**Fructose-bisphosphate aldolase (ALDOC) in Gallus gallus**

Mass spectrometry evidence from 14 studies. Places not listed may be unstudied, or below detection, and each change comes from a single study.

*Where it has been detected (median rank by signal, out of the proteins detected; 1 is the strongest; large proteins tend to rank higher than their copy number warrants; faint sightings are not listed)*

- DT40 cells — no. 15 of 5100 (2 studies, 14 to 16)
- brain — no. 33 of 6300 (1 study)
- embryonic fibroblasts — no. 23 of 2300 (1 study)
- midbrain — no. 43 of 5800 (1 study)
- skeletal muscle — no. 19 of 1000 (1 study)
- bursa of Fabricius (Gallus gallus with Reticuloendotheliosis virus) — no. 140 of 5600 (1 study)
- chondrogenic micromass culture — no. 150 of 5900 (1 study)
- breast muscle — no. 140 of 840 (2 studies, 37 to 230)
- blood plasma — no. 190 of 660 (1 study)
- liver — no. 750 of 3300 (2 studies, 61 to 1400)

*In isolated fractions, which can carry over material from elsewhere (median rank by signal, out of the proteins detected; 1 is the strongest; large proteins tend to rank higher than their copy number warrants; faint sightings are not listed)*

- pectoralis major muscle, sarcoplasmic reticulum — no. 18 of 1700 (1 study)
- DT40 cells, chromatin — no. 770 of 4200 (1 study)

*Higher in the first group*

- day 15 vs day 1 of chondrogenic culture [chondrogenic micromass cultures from chicken embryonic limb bud chondroprogenitor cells]: 5.1-fold (n=3)
- day 6 vs day 1 of chondrogenic culture [chondrogenic micromass cultures from chicken embryonic limb bud chondroprogenitor cells]: 2.7-fold (n=3)

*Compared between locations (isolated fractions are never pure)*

- migrasomes (collagen) vs cell body [Gallus gallus embryo cells]: 2.2-fold lower (n=3)
- migrasomes (trypsin) vs cell body [Gallus gallus embryo cells]: 2.3-fold lower (n=2)